Title: Aedes aegypti 5570524 Proteasome inhibitor PI31 subunit

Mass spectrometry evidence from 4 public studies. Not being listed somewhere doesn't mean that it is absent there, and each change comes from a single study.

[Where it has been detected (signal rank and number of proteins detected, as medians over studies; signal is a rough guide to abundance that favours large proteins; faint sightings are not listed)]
• larva; #600 of 860 (1 study)
• Aag-2 cells (Aedes aegypti with Chikungunya virus); #790 of 1300 (1 study)
• testis (Aedes aegypti with Wolbachia pipientis); #1400 of 2400 (1 study)
• midgut; #2000 of 2900 (1 study)

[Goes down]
• whole fourth-instar larvae of Aedes aegypti Rockefeller strain | 10 mM hemin for 24 h vs untreated | quantified only in Larvae control (n=3)